**Thioredoxin-related transmembrane protein 2-B (tmx2b) in Danio rerio**

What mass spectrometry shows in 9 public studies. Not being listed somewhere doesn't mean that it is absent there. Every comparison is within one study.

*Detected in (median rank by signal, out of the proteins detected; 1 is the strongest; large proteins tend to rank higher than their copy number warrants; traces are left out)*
retina; no. 220 of 1300 (1 study)
brain; no. 260 of 800 (1 study)
embryo; no. 1200 of 7700 (1 study)
PAC2 cells; no. 1500 of 6400 (1 study)
endothelial cells; no. 1100 of 2000 (1 study)
liver; no. 2700 of 5200 (1 study)
larval trunk; no. 3000 of 5700 (1 study)
sperm; no. 3000 of 4700 (1 study)
larva; no. 4100 of 6000 (1 study)